== Seizure protein 6 (Sez6) in Mus musculus [Q7TSK2] ==

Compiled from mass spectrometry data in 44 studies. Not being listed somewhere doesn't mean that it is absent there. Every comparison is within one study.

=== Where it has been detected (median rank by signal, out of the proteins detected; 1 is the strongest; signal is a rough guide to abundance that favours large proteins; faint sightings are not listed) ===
* cerebrospinal fluid [no. 330 of 1500 (6 studies, 260 to 660)]
* IMG microglial cells [no. 2200 of 8100 (1 study)]
* embryonic cerebral cortex [no. 3000 of 6200 (2 studies, 2200 to 3700)]
* cortical neurons (Mus musculus with West Nile virus) [no. 2800 of 4800 (1 study)]
* prefrontal cortex [no. 3200 of 6200 (1 study)]
* cortical cultures [no. 2700 of 4200 (1 study)]
* cortical neurons [no. 3100 of 5200 (2 studies, 2500 to 3700)]
* cortical cultures (Mus musculus with Human alphaherpesvirus 1) [no. 2800 of 4100 (1 study)]
* nucleus accumbens [no. 3200 of 5400 (1 study)]
* striatum [no. 3700 of 5700 (5 studies, 2400 to 4500)]
* hippocampal neurons [no. 4200 of 7300 (2 studies, 3900 to 4500)]
* brain [no. 4200 of 7200 (10 studies, middle half 3600 to 4800)]
* hippocampus [no. 4200 of 6800 (7 studies, 2900 to 4800)]
* cerebral cortex [no. 4500 of 7100 (4 studies, 4300 to 5100)]
* cortex [no. 4600 of 6700 (1 study)]
* thalamus [no. 6000 of 8800 (1 study)]

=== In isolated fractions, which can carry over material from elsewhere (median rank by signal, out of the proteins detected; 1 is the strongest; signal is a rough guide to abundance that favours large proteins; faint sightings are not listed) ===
* primary neurons, secretome [no. 10 of 97 (1 study)]
* primary neurons, culture medium [no. 65 of 470 (1 study)]
* cortical cultures, culture medium [no. 550 of 2500 (1 study)]

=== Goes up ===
* iRhom1 knockout vs wild type [secretome of primary mouse neurons in culture]: 2x (n=6)

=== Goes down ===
* 4 weeks vs 1 week of age [brain of C57BL/6J mice]: 2.6x (n=9)
* 18 months vs 3 months of age, A30P transgenic [cerebrospinal fluid of mice]: 1.6x (n=6)
* BACE1 inhibitor vs control diet, in APPPS1 mice [cerebrospinal fluid of 21.5-month-old APPPS1 mice]: 5.4x (n=8)